RNF8 – E3 ubiquitin-protein ligase RNF8 in Sus scrofa

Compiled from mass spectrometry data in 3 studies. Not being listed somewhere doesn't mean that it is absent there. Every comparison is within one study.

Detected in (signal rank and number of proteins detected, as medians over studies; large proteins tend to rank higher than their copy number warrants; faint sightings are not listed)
• pituitary gland — #1700 of 6400 (1 study)
• pancreatic ductal organoids — #3500 of 8300 (1 study)
• pancreas — #3300 of 6900 (1 study)